Arabidopsis thaliana At4g17370 (DL4720W)

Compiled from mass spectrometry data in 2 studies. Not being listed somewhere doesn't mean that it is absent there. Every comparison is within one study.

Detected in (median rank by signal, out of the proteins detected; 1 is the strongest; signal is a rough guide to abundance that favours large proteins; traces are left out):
  seed | rank 4600 of 7800 (1 study)

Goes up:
  imbibed (48 h) vs after-ripened seeds, monosomal fraction [seeds of Arabidopsis thaliana accession Cvi-0]: 2.3× (n=3)
  Cvi-0 vs Col-0, imbibed seeds, monosomal fraction [seeds of Arabidopsis thaliana accession Cvi-0 vs seeds of Arabidopsis thaliana accession Col-0]: 3.2× (n=3)
  Cvi-0 vs Col-0, imbibed seeds, polysomal fraction [seeds of Arabidopsis thaliana accession Cvi-0 vs seeds of Arabidopsis thaliana accession Col-0]: 6.3× (n=3)